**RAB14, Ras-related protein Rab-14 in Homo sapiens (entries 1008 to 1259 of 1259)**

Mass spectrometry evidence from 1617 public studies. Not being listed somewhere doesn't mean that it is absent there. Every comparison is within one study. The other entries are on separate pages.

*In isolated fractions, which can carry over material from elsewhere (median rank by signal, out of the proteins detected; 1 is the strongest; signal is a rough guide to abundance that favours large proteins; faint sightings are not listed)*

umbilical vein endothelial cells, mitochondria (Homo sapiens with Acinetobacter baumannii): #390 of 2600 (1 study)
cerebral cortex, synaptoneurosomes: #570 of 5400 (1 study)
monocyte-derived macrophages, cell surface: #230 of 890 (1 study)
foreskin fibroblasts, cytoplasm: #600 of 5900 (1 study)
pancreatic cancer cell lines, cell surface: #470 of 3600 (1 study)
BEL-1 cells, cell surface: #380 of 2300 (1 study)
MHCCLM3 cells, extracellular vesicles: #310 of 1500 (1 study)
nasal epithelial cells, mucus: #500 of 4000 (1 study)
BJ fibroblasts, protein aggregates: #310 of 1500 (1 study)
16HBE14o- cells, microvesicles (Homo sapiens with Mycobacteroides abscessus): #540 of 4500 (1 study)
fetal cortex cerebroids, cellular CHAPS-soluble fraction: #420 of 2700 (1 study)
HUVEC, extracellular matrix deposit: #330 of 1700 (1 study)
fibroblasts, organelles: #660 of 6700 (1 study)
spinal cord, synaptoneurosomes: #610 of 5500 (1 study)
skin, cellular extract: #320 of 1500 (1 study)
fibroblasts, mitochondria-enriched membranes: #450 of 3100 (1 study)
MIHA cells, extracellular vesicles: #350 of 1800 (1 study)
PNT2 cells, membranes: #460 of 3000 (1 study)
U2OS cells, mitochondrial membranes: #510 of 3600 (1 study)
Brodmann area 39 cortex, sarkosyl-insoluble fraction: #300 of 1200 (1 study)
carotid atherosclerotic plaque, extracellular vesicles: #280 of 1100 (1 study)
NCI-H358 cells in decellularized lung scaffold, extracellular matrix extract (Homo sapiens with Rattus norvegicus): #460 of 3000 (1 study)
cardiac progenitor cells, extracellular vesicles: #280 of 1100 (1 study)
fibroblasts, organelles (Homo sapiens with Murine respirovirus): #710 of 6700 (1 study)
MHCC97L cells, extracellular vesicles: #340 of 1500 (1 study)
prefrontal cortex, large extracellular vesicles: #290 of 1100 (1 study)
fetal cortex cerebroids, soluble ECM fraction: #470 of 2800 (1 study)
hippocampus, lysis buffer extract: #590 of 4300 (1 study)
IMR-90 cells, insoluble fraction: #760 of 7300 (1 study)
PANC-1 cells, extracellular vesicles: #450 of 2500 (1 study)
Jurkat cells, SMA-resistant membranes: #350 of 1500 (1 study)
HEK293 cells, nucleoplasm: #580 of 4000 (1 study)
U2OS cells, mitochondria-enriched membranes: #570 of 3900 (1 study)
RS4;11 cells, cell surface: #480 of 2600 (1 study)
16HBE14o- cells, extracellular vesicles: #320 of 1200 (1 study)
virions (Zaire ebolavirus with Homo sapiens): #540 of 3300 (1 study)
K562 cells, lysosomal insoluble fraction: #560 of 3600 (1 study)
HEK293T cells, extracellular vesicles: #460 of 2300 (4 studies, 61 to 470)
umbilical vein endothelial cells, mitochondria: #510 of 2900 (1 study)
HEK293T cells, mitochondria: #500 of 2800 (2 studies, 420 to 580)
liver, low-speed pellet: #570 of 3600 (1 study)
K562 cells, mitochondria: #540 of 3100 (1 study)
MDA-MB-231 cells, sheddome supernatant: #440 of 2100 (1 study)
SH-SY5Y cells, cell surface: #460 of 2300 (1 study)
MCF10A cells, extracellular vesicles: #380 of 1500 (2 studies, 290 to 470)
skin, amyloid fibril extract: #420 of 1900 (1 study)
HT-29 cells, extracellular vesicles: #470 of 2300 (1 study)
lung, soluble fraction: #470 of 2300 (1 study)
iPSC-derived astrocytes, extracellular vesicles: #600 of 3600 (1 study)
U2OS cells, nucleus: #550 of 3100 (1 study)
kidney tubulointerstitium, cellular fraction: #450 of 2000 (1 study)
iPSC-derived astrocytes, extracellular vesicles (Homo sapiens with JC polyomavirus): #610 of 3600 (1 study)
HEK293 cells, exported nanoparticle-condensate complexes: #510 of 2500 (1 study)
cerebral cortex, microvessels: #800 of 6100 (1 study)
RPMI 8226 cells, cell surface: #600 of 3400 (1 study)
KE-37 cells, centrosomes: #570 of 3000 (1 study)
MCF-7 cells, extracellular vesicles: #490 of 2100 (3 studies, 200 to 720)
retina, extracellular vesicles: #380 of 1300 (1 study)
MOLM-13 cells, mitochondria: #490 of 2100 (1 study)
glomerulus, cellular fraction: #520 of 2300 (1 study)
Expi293F cells, extracellular vesicles: #580 of 2900 (1 study)
BEAS-2B cells, cytoplasm: #680 of 3800 (1 study)
KG-1a cells, SMA-resistant membranes: #570 of 2700 (1 study)
apoptotic bodies, extracellular vesicles: #520 of 2200 (1 study)
PLB-985 cells, extracellular vesicles (Homo sapiens with Aspergillus fumigatus): #430 of 1500 (1 study)
MDA-MB-231 cells, mitochondria: #510 of 2100 (1 study)
MCF-12F cells, mitochondria: #510 of 2100 (1 study)
brain microvessels, microvessels: #450 of 1600 (1 study)
myeloma plasma cells, cell surface: #520 of 2000 (1 study)
middle frontal gyrus, membranes: #480 of 1700 (1 study)
pancreatic cancer cell lines, culture medium: #500 of 1800 (1 study)
T128 cells, cell surface: #630 of 2800 (1 study)
MDA-MB-231 cells, cytosol: #780 of 4200 (1 study)
HAP1 cells, mitochondria: #640 of 2700 (1 study)
K562 cells, NP-40-soluble fraction: #900 of 5400 (1 study)
HPDE cells, culture medium: #540 of 2000 (1 study)
HCT116 cells, nucleus: #790 of 4100 (2 studies, 740 to 840)
HEK293 cells, mitochondria: #750 of 3400 (5 studies, 260 to 1000)
HCT116 cells, cytoplasm: #700 of 3000 (2 studies, 520 to 890)
SH-SY5Y cells, mitochondria: #700 of 3000 (1 study)
HEK293F cells, nucleus: #940 of 5100 (1 study)
SUP-B15 cells, cell surface: #630 of 2300 (1 study)
L363 cells, cell surface: #710 of 3000 (1 study)
SW480 cells, culture medium: #940 of 5100 (1 study)
KM12L4a cells, culture medium: #690 of 2700 (1 study)
AMO-1 cells, cell surface: #620 of 2200 (1 study)
Jurkat cells, extracellular vesicles: #870 of 4100 (2 studies, 790 to 950)
frontal cortex, sarkosyl-insoluble fraction: #630 of 2100 (1 study)
EBV B lymphoblastoid cells, cell surface: #720 of 2700 (1 study)
amniotic fluid, extracellular vesicles: #800 of 3400 (3 studies, 460 to 920)
SEM cells, cell surface: #680 of 2400 (1 study)
plasma cells, cell surface: #820 of 3500 (1 study)
HEK293F cells, cytosol: #760 of 2900 (1 study)
HNSCC cell lines, culture medium: #800 of 3000 (1 study)
HUVEC, culture medium: #870 of 3100 (1 study)
hippocampus, RIPA buffer extract: #1000 of 4200 (1 study)
HEK293 cells, soluble fraction: #1100 of 4300 (1 study)
MDA-MB-231 cells, nucleus: #1200 of 4600 (1 study)
iPSC-derived cardiac fibroblast matrix, decellularized extracellular matrix: #1400 of 5700 (1 study)
HBEC34-KT cells, culture medium: #1300 of 5000 (1 study)
naive pluripotent stem cells, chromatin: #1500 of 5600 (1 study)
fibroblasts, nucleus: #1900 of 6600 (1 study)
fibroblasts, nucleus (Homo sapiens with Murine respirovirus): #1900 of 6600 (1 study)

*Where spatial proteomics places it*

Golgi apparatus, including endosome and lysosome: HCC827 cells, MCF7 cells, NCI-H322 cells, U251 cells
cytoplasm: MRC-5 cells

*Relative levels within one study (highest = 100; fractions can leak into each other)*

thyroid cancer cells 100, biliary tract cancer cell lines 82, central nervous system cancer cell lines 77, upper aerodigestive tract cancer cell lines 76, down to autonomic ganglia cancer cell lines 42
cortical neurons 100, neural progenitor cells 33, induced pluripotent stem cells 21
hepatocytes 100, Kupffer cells 56, hepatic stellate cells 44, liver sinusoidal endothelial cells 36
foreskin fibroblasts 100, embryoid bodies 43, induced pluripotent stem cells 39
RKO cells 100, HT-29 cells 53, induced pluripotent stem cells 47
foreskin fibroblasts 100, embryoid bodies 61, embryonic stem cells 57
foreskin fibroblasts 100, embryoid bodies 76, embryonic stem cells 57
A-498 cells 100, ECRF24 cells 68, ACHN cells 55, Caki-1 cells 47, down to Caki-2 cells 30
KOPN-8 cells cell surface 100, BEL-1 cells cell surface 48, RS4;11 cells cell surface 45, SEM cells cell surface 27, down to TOM-1 cells cell surface 15
UT-7 cells 100, HL-60 cells 96, Kasumi-1 cells 93, Mono-Mac-6 cells 93, down to PL-21 cells 41
Hs 766T cells 100, AsPC-1 cells 62, PL45 cells 60, MIA PaCa-2 cells 15
subplate 100, striatum 80, spinal cord 79, cerebellar white matter 74, down to medial ganglionic eminence 44
iPSC-derived endothelial cells 100, HUVEC 87, induced pluripotent stem cells 47
HuH-6 cells 100, Huh7 cells 95, HuH-1 cells 93, SNU-182 cells 93, down to HLE cells 47
MCF7 cells 100, BLM cells 99, NCI-H1975 cells 79, LPS141 cells 76, down to NCI-H2030 cells 43
Panc 10.05 cells 100, HPAC cells 49, AsPC-1 cells 48, PANC-1 cells 44, down to SW1990 cells 26
Huh-6 cells 100, Huh7 cells 95, HuH-1 cells 93, SNU-182 cells 92, down to HLE cells 47
CaOV3 cells 100, KURAMOCHI cells 77, SK-OV-3 cells 74, NIH:OVCAR-3 cells 68, down to A2780 cells 30
fractions of HEK293T cells: REEP5-positive ER membrane vesicles 100, microsomes 24, whole 8
fractions of HEK293T cells: SEC61b-positive ER membrane vesicles 100, microsomes 52, whole 19

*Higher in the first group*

term vs second trimester gestation [extracellular vesicles isolated from human amniotic fluid]: 1.7x (n=6)
RS-35d (20 µM, 24 h) vs DMSO vehicle [human BxPC-3 pancreatic ductal adenocarcinoma cells]: 1.5x (n=3)
neurons vs neural progenitor cells [cortical neurons differentiated from human induced pluripotent stem cells vs neural progenitor cells differentiated from human induced pluripotent stem cells]: 2.4x (n=6)
cortical organoids (IDMA medium) vs undifferentiated iPSCs [10-week cortical organoids differentiated from human induced pluripotent stem cells vs human induced pluripotent stem cells (UCLiOO017-A-1 line)]: 7.3x (n=3)
cortical organoids (BrainPhys medium) vs undifferentiated iPSCs [10-week cortical organoids differentiated from human induced pluripotent stem cells vs human induced pluripotent stem cells (UCLiOO017-A-1 line)]: 8.7x (n=3)
90 days of differentiation vs undifferentiated stem cells [human neocortex-derived neuroepithelial stem cell cultures]: 1.8x (n=3)
embryoid body differentiation vs undifferentiated stem cells [embryoid bodies differentiated from human HS980 embryonic stem cells vs human HS980 embryonic stem cells]: 1.3x (n=3)
MG132 vs DMSO in complete medium [human HEK293T cells]: 1.6x (n=4)
MG132 vs DMSO in cysteine-free medium [human HEK293T cells]: 2.9x (n=4)
MLN4924 vs DMSO in cysteine-free medium [human HEK293T cells]: 2.2x (n=4)
LYSET knockout vs wild type [lysosomes purified from human HEK293T cells]: 2.2x (n=3)
day 12 of hepatogenic differentiation vs day 0 undifferentiated [human induced pluripotent stem cells undergoing hepatogenic differentiation]: 1.8x (n=4)
day 12 of HC3X differentiation vs day 0 undifferentiated [human induced pluripotent stem cells undergoing hepatogenic differentiation]: 2.1x (n=4)
day 20 of HC3X differentiation vs day 0 undifferentiated [human induced pluripotent stem cells undergoing hepatogenic differentiation]: 2.5x (n=4)
day 7 vs day 0 of differentiation [human imBMEP-A immortalized bone marrow erythroid progenitor cells]: 1.6x (n=8)
induced hepatocytes vs iPSCs, both control [induced hepatocytes differentiated from human iPSCs in culture vs human induced pluripotent stem cells]: 2.3x (n=5)
Ngn2-induced neurons (18 days) vs hiPSCs [human hiPSC-derived Ngn2-induced neurons vs human hiPSCs]: 1.9x (n=2)
day 4 vs day 0 of neuronal differentiation [H9 human embryonic stem cells differentiating into induced neurons by NGN2 induction]: 1.4x (n=2)
day 6 vs day 0 of neuronal differentiation [H9 human embryonic stem cells differentiating into induced neurons by NGN2 induction]: 1.5x (n=2)
day 8 vs day 0 of neuronal differentiation [H9 human embryonic stem cells differentiating into induced neurons by NGN2 induction]: 1.8x (n=2)
day 10 vs day 0 of neuronal differentiation [H9 human embryonic stem cells differentiating into induced neurons by NGN2 induction]: 1.9x (n=2)
day 12 vs day 0 of neuronal differentiation [H9 human embryonic stem cells differentiating into induced neurons by NGN2 induction]: 1.9x (n=2)
9 days of differentiation vs undifferentiated iPSCs [human iPSC-derived NGN2-induced glial-free excitatory neurons (igNeurons) differentiated from iPSCs]: 2.3x (n=3)
day 40 neurons vs undifferentiated iPSCs [human iPSC-derived NGN2-induced glial-free excitatory neurons (igNeurons) differentiated from iPSCs]: 3.7x (n=3)
day 7 of neuronal induction vs undifferentiated iPSCs [human iPSC-derived cells carrying doxycycline-inducible NGN2, cultured feeder-free]: 2.1x (n=3)
day 14 of neuronal induction vs undifferentiated iPSCs [human iPSC-derived cells carrying doxycycline-inducible NGN2, cultured feeder-free]: 2.6x (n=3)
iPSC-derived endothelial cells (day 21) vs undifferentiated iPSCs [human iPSC-derived endothelial cells vs human induced pluripotent stem cells]: 2.2x (n=3)
day 17 of differentiation vs day 0 [human induced pluripotent stem cells differentiated into keratinocytes in culture]: 2.6x (n=5)
day 7 of neuronal differentiation vs undifferentiated iPSCs [human KOLF2.1J iPSCs differentiated into neurons in culture]: 2x (n=5)
day 10 of neuronal differentiation vs undifferentiated iPSCs [human KOLF2.1J iPSCs differentiated into neurons in culture]: 2.3x (n=5)
day 14 of neuronal differentiation vs undifferentiated iPSCs [human KOLF2.1J iPSCs differentiated into neurons in culture]: 2.9x (n=5)
day 21 of neuronal differentiation vs undifferentiated iPSCs [human KOLF2.1J iPSCs differentiated into neurons in culture]: 3.2x (n=5)
day 28 of neuronal differentiation vs undifferentiated iPSCs [human KOLF2.1J iPSCs differentiated into neurons in culture]: 3.7x (n=5)
day 5 vs day 3 of doxycycline-induced NGN3 differentiation [human NGN3-inducible iPSC-derived neurons (NGN3m line) differentiated in culture]: 1.8x (n=3)
day 7 of differentiation vs day 0 iPSCs [human Ff-I01 iPSCs differentiated into hepatocyte-like cells in 2D culture]: 1.6x (n=3)
day 9 of differentiation vs day 0 iPSCs [human Ff-I01 iPSCs differentiated into hepatocyte-like cells in 2D culture]: 1.5x (n=3)
day 11 of differentiation vs day 0 iPSCs [human Ff-I01 iPSCs differentiated into hepatocyte-like cells in 2D culture]: 1.7x (n=3)
day 13 of differentiation vs day 0 iPSCs [human Ff-I01 iPSCs differentiated into hepatocyte-like cells in 2D culture]: 2.6x (n=3); this study has 2 more such comparisons
chromophobe renal cell carcinoma tumour vs adjacent healthy kidney tissue [adjacent non-tumour kidney tissue from patients with chromophobe renal cell carcinoma]: 2.7x (n=10)
10 nM R1881 vs ethanol vehicle [human LNCaP cells grown in charcoal-stripped serum medium]: 1.5x (n=3)
day 15 of differentiation vs day 0, wild type [human LUHMES cells differentiated towards neurons in culture]: 2.1x (n=3)
CL1-5 cell line vs CL1-0 cell line [membrane proteins from human lung adenocarcinoma cell lines]: 2.9x (n=3)
formalin-fixed paraffin-embedded vs fresh frozen preservation [WHO grade I meningioma tumour tissue from patients]: 1.6x (n=8)
JWJ-01-306 (5 days) vs DMSO [human pancreatic ductal adenocarcinoma cells]: 1.6x (n=3)
day 59 duct-like organoids vs day 13 pancreatic progenitors [pancreatic cells differentiated in vitro from human embryonic stem cell line HUES8]: 1.7x (n=3)
day 18 vs day 0 of neuronal induction, 2D culture [human ReNcell neural stem cells differentiated into neurons]: 1.4x (n=2)
day 8 vs day 0 of neuronal induction, 3D culture [human ReNcell neural stem cells differentiated into neurons]: 1.4x (n=2)
day 18 vs day 0 of neuronal induction, 3D culture [human ReNcell neural stem cells differentiated into neurons]: 1.6x (n=2)
oxaliplatin vs untreated, both with OGT knockdown [human SW620 colorectal cancer cells]: 1.9x (n=3)
Sertoli cell only syndrome vs obstructive azoospermia with normal spermatogenesis [formalin-fixed paraffin-embedded testis biopsies from men with azoospermia]: 1.7x (n=9)
TNF plus cycloheximide (4 h) vs before treatment [culture supernatant of human THP-1 cells]: 2.8x (n=4)
TNF plus cycloheximide (24 h) vs before treatment [culture supernatant of human THP-1 cells]: 2.4x (n=4)
PMA-differentiated M0 macrophages vs undifferentiated THP-1 monocytes [PMA-differentiated human THP-1 macrophages vs human THP-1 cells]: 2.3x (n=3)
2% DMSO vs N2B27 medium without DMSO [human naive pluripotent stem cells differentiated in 2D culture toward trophectoderm]: 1.5x
DON plus prostratin vs untreated [human U1 promonocytic cells latently infected with HIV-1]: 1.3x (n=3)
U266 EVs vs MM.1s EVs [extracellular vesicles from human U266 multiple myeloma cells vs extracellular vesicles from human MM.1s multiple myeloma cells]: 2.4x (n=3)
TNF plus Smac mimetic plus IDN-6556 (7 h) vs untreated [culture supernatant of human U937 cells]: 2.6x (n=4)
DON plus prostratin vs untreated [human U937 promonocytic cells]: 1.3x (n=3)
stage T1 grade 2-3 vs stage Ta grade 1 tumours [urothelial bladder cancer tissue from patients]: 1.6x (n=6)
stage T2-T3 grade 3 vs stage Ta grade 1 tumours [urothelial bladder cancer tissue from patients]: 2.1x (n=6)

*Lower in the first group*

EBV infection (2 days) vs uninfected [primary B cells isolated from human peripheral blood and cultured]: 1.4x (n=3)
EBV infection (4 days) vs uninfected [primary B cells isolated from human peripheral blood and cultured]: 1.8x (n=3)
EBV infection (7 days) vs uninfected [primary B cells isolated from human peripheral blood and cultured]: 1.9x (n=3)
EBV infection (14 days) vs uninfected [primary B cells isolated from human peripheral blood and cultured]: 1.9x (n=3)
EBV infection (28 days) vs uninfected [primary B cells isolated from human peripheral blood and cultured]: 1.9x (n=3)
primary colorectal carcinoma vs normal adjacent mucosa [colon tissue of patients with metastatic colorectal cancer]: 4.3x (n=4)
3D bioreactor vs 2D plate culture, exomeres [conditioned medium of human DiFi colorectal cancer cells]: 11x (n=3)
neoplastic parenchyma vs histologically healthy acinar parenchyma [microdissected parenchymal regions of pancreas from pancreatic ductal adenocarcinoma patients]: 2.6x (n=9)
TSPAN2 overexpression vs CD63 overexpression [extracellular vesicles from human HEK-293T cells]: 1.7x (n=3)
25 µM mitragynine (24 h) vs DMSO vehicle [human HT-29 colorectal adenocarcinoma cells]: 3x (n=5)
50 µM mitragynine (24 h) vs DMSO vehicle [human HT-29 colorectal adenocarcinoma cells]: 2.4x (n=5)
iPSC 201B7 vs parental dermal fibroblasts [human induced pluripotent stem cells 201B7 vs human dermal fibroblasts HDF1388 in culture]: 2.6x (n=3)
passage 0 vs day 17 of differentiation [human induced pluripotent stem cells differentiated into keratinocytes in culture]: 1.6x (n=5)
MALAT1 knockdown vs negative control [human LM3 hepatocellular carcinoma cells]: 1.8x (n=3)
apalutamide-resistant vs parental [human LNCaP prostate cancer cells grown as 3D organoids in matrix]: 1.6x (n=4)
miR-200c knockout vs wild type, both treated with 5 µM doxorubicin for 6 h [human MCF7 breast cancer cells]: 1.7x (n=3)
doxycycline-induced EWSR1-FLI1 knockdown vs untreated [human MHH-ES-1 Ewing sarcoma cells with doxycycline-inducible EWSR1-FLI1 shRNA]: 1.7x (n=3)
48 h after enzymatic dissociation vs undissociated monolayer [human induced pluripotent stem cell-derived retinal pigment epithelium monolayers]: 1.4x (n=3)
doxycycline-induced EWSR1-FLI1 knockdown vs untreated [human SK-ES-1 Ewing sarcoma cells with doxycycline-inducible EWSR1-FLI1 shRNA]: 1.6x (n=3)
fibroid vs myometrium [uterine fibroid tissue from women undergoing surgery vs uterine myometrium tissue from women undergoing surgery for uterine fibroids]: 1.4x (n=39)

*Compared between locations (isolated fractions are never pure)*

embryonal carcinoma cells vs foreskin fibroblasts [Homo sapiens]: 1.6x lower (n=3)
density fraction 4 (endo-lysosomal-enriched EVs) vs fraction 1 (plasma membrane-enriched EVs) [extracellular vesicles isolated by density gradient from postmortem brain tissue of individuals with Alzheimer's disease]: 1.5x lower (n=8)
density fraction 7 (mitochondria-enriched EVs) vs fraction 4 (endo-lysosomal-enriched EVs) [extracellular vesicles isolated by density gradient from postmortem brain tissue of individuals with Alzheimer's disease]: 2x lower (n=8)
density fraction 8 vs fraction 1 [extracellular vesicles isolated by density gradient from postmortem brain tissue of individuals with Alzheimer's disease]: 3x lower (n=5)
immune-enriched vs tumor-enriched cellular neighborhood [archival FFPE triple-negative breast cancer tissue, laser-microdissected cellular neighborhoods]: 1.7x higher (n=4)
membrane/organelle fraction vs cytosol, resting cells [Homo sapiens CD4+ T cells]: 2.6x higher (n=3)
CD8+ T cells vs B cells [Homo sapiens]: 1.8x lower (n=4)
nucleus vs cytoplasm in mock-infected cells [Homo sapiens cultured cells]: 6x lower (n=4)
supermeres vs extracellular vesicle pellet, 2D culture [conditioned medium of human DiFi colorectal cancer cells]: 4.9x lower (n=3)
supermeres vs extracellular vesicle pellet, 3D culture [conditioned medium of human DiFi colorectal cancer cells]: 7x lower (n=3)
non-vesicular fraction vs small EVs [conditioned medium of human DiFi colorectal cancer cells grown in a 3D hollow-fiber bioreactor]: quantified only in Small EVs (n=4)
embryonic stem cells vs foreskin fibroblasts [Homo sapiens]: 1.7x lower (n=3)
fibroblasts vs embryonic stem cells [Homo sapiens]: 2.7x higher (n=3)
fibroblasts vs iPSCs [Homo sapiens]: 2.6x higher (n=3)
foreskin fibroblasts vs H9 embryonic stem cells [Homo sapiens]: 1.8x higher (n=3)
foreskin fibroblasts vs HS980 embryonic stem cells [Homo sapiens]: 1.7x higher (n=3)
nuclear vs cytoplasmic fraction, mock-infected [Homo sapiens foreskin fibroblasts]: 3.6x lower (n=3)
tumor cell regions vs cancer-associated fibroblast regions [Homo sapiens]: 1.5x higher (n=3)
nuclear fraction vs cytoplasmic fraction [Homo sapiens HEK293F cells]: 2.2x lower (n=4)
microsomes vs cell lysate [human HEK293T cells expressing cleavable epitope-tagged REEP5]: 2.7x higher (n=3)
microsomes vs cell lysate [human HEK293T cells expressing cleavable epitope-tagged SEC61b]: 2.6x higher (n=3)
hepatic stellate cells vs hepatocytes [Homo sapiens]: 2.1x lower (n=3)
Huh-7 Lunet hepatoma cells vs HEK293 cells [Homo sapiens]: 1.8x higher (n=4)
HUVECs vs iPSCs [Homo sapiens]: 1.8x higher (n=3)
hiPS cells vs HEK293 cells, both carrying inducible KRAB-dCas9 [Homo sapiens]: 2.6x lower (n=3)
100,000 g pellet vs 10,000 g pellet [extracellular vesicles from conditioned medium of human Jurkat cells]: 1.5x higher (n=3)
KURAMOCHI vs OVSAHO cells [Homo sapiens]: 1.9x higher (n=6)
liver sinusoidal endothelial cells vs hepatocytes [Homo sapiens]: 2.6x lower (n=3)
MCF-7 vs HEK293 cells [Homo sapiens]: 3.3x higher (n=3)
monocytes vs CD8+ T cells [Homo sapiens]: 2.4x higher (n=4)
extracellular vesicle fraction vs soluble factor fraction [serum-free conditioned medium of human MRC5 lung fibroblasts]: 2.1x higher (n=5)
hSYN1::dTomato+ neurons vs SOX2::EGFP+ progenitors at day 40 [Homo sapiens]: 1.4x higher (n=3)
RKO cells vs iPSCs [Homo sapiens]: 2.1x higher (n=3)
small extracellular vesicles vs cell lysate [human SW480 colorectal cancer cells]: 2.4x higher (n=3)
large extracellular vesicles vs cell lysate [human SW480 colorectal cancer cells]: 2x higher (n=3)
small extracellular vesicles vs cell lysate [human SW620 colorectal cancer cells]: 1.9x higher (n=3)
large extracellular vesicles vs cell lysate [human SW620 colorectal cancer cells]: 1.7x higher (n=3)
extracellular vesicles vs whole cell lysate [Homo sapiens trophectoderm stem cells]: 1.9x higher (n=6)

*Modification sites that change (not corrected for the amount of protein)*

K59 GlyGly(K) remnant of ubiquitin and ISG15 conjugation (P61106): ISG15 knockdown vs control [lipid droplets isolated from oleic acid-treated, Mycobacterium tuberculosis-infected human THP-1 macrophages]: 2.5x lower (n=3)
S180 phosphorylation (P61106): 30 min anti-IgM stimulation vs unstimulated, both with DMSO solvent [human BL-2 Burkitt lymphoma cells]: 1.5x higher (n=2)
S195 phosphorylation (P61106): 10% serum (10 min) vs untreated [human cardiac myocytes (HCM) in culture]: 9.6x higher (n=4)
S195 phosphorylation (P61106): 10% serum (10 min) vs untreated [human ML-1 cells]: 5.9x higher (n=4)
S204 phosphorylation (P61106): SCF (8 min) vs untreated [human skin-derived mast cells cultured from skin]: quantified only in SCF 8 min (n=3)
S204 phosphorylation (P61106): SCF (30 min) vs untreated [human skin-derived mast cells cultured from skin]: quantified only in SCF 30 min (n=3)
S204 phosphorylation (P61106): SCF (8 min) vs untreated [human skin-derived mast cells cultured from foreskin tissue]: quantified only in SCF 8 min (n=3)
S204 phosphorylation (P61106): SCF (30 min) vs untreated [human skin-derived mast cells cultured from foreskin tissue]: quantified only in SCF 30 min (n=3)
S97 phosphorylation (P61106): 10% serum (10 min) vs untreated [human ML-1 cells]: 2.4x lower (n=4)